EED immunoprecipitation interactome in cycling human fibroblasts

EED is a core subunit of Polycomb repressive complex 2 (PRC2), which, with SUZ12 and the methyltransferase EZH1 or EZH2, deposits trimethylation on histone H3 lysine 27 to silence genes. Endogenous EED was immunoprecipitated with an antibody from high-salt lysates of proliferating human fibroblasts treated with nuclease, and the recovered proteins were compared with a non-specific IgG pull-down from the same cells.

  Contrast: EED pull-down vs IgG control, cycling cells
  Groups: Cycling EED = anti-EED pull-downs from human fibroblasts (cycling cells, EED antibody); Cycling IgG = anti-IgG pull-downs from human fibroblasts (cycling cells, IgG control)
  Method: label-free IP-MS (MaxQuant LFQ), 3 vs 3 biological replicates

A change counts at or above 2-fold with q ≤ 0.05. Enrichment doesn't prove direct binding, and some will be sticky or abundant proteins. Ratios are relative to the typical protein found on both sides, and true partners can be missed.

Of 1055 proteins compared, 32 were enriched.

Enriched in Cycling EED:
gene_name,accession,factor,q
EED,O75530,2700x,1e-06
SUZ12,Q15022,2400x,7e-07
MORC2,Q9Y6X9,780x,9e-05
RBBP4,Q09028,78x,5e-07
RBBP7,Q16576,78x,0.0003
NOLC1,Q14978,45x,0.0007
EZH1,Q92800,26x,0.03
PHF1,O43189,14x,6e-06
LEO1,Q8WVC0,14x,0.0003
CALCOCO2,Q13137,8.5x,0.002
LRP10,Q7Z4F1,3x,0.002
UHRF1,Q96T88,2.9x,0.04
RSF1,Q96T23,2.8x,0.001
TP53BP1,Q12888,2.5x,0.005
PTCD3,Q96EY7,2.3x,0.02
TGFBR2,P37173,2.2x,0.01
ZRANB2,O95218,2.2x,0.04

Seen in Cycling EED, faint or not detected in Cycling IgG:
gene,accession,replicates_detected
EZH2,Q15910,3/3
AEBP2,Q6ZN18,3/3
PHF19,Q5T6S3,3/3
C10orf12,A0PJI9,3/3
MTF2,Q9Y483,3/3
ZBTB1,Q9Y2K1,3/3
JARID2,Q92833,3/3
NRF1,Q16656,3/3
MRPS17,Q9Y2R5,3/3
H1-3,P16402,3/3
PPM1G,O15355,3/3
MRPS9,P82933,3/3
TUBA1C,Q9BQE3,3/3
SERINC1,Q9NRX5,3/3
MRPS26,Q9BYN8,3/3

The core PRC2 subunits SUZ12, RBBP4 and RBBP7 and both catalytic subunits, EZH1 and EZH2, co-purify with EED. Accessory subunits of both PRC2.1 (PHF1, PHF19, MTF2, C10orf12) and PRC2.2 (JARID2, AEBP2) are enriched, as is MORC2. Some weakly enriched membrane and cytoskeletal proteins such as LRP10, TGFBR2 and TUBA1C may be non-specific binders.